Sporulation killing factor maturation protein SkfB (skfB), Bacillus subtilis [O31423]

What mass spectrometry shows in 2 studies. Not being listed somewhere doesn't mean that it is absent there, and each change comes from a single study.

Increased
• 20 h vs 8 h of biofilm growth [pellicle biofilm of Bacillus subtilis NCIB 3610]: 7.8× (n=3)

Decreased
• 3% ethanol (60 min) vs untreated [Bacillus subtilis PY79 wild-type cells]: 2.2× (n=3)
• rsbRA and rsbS stop codons with other stressosome component deletions vs wild type, untreated [Bacillus subtilis PY79 cells with stop codons in rsbRA and rsbS and deletion of other stressosome components vs Bacillus subtilis PY79 wild-type cells]: 1.7× (n=3)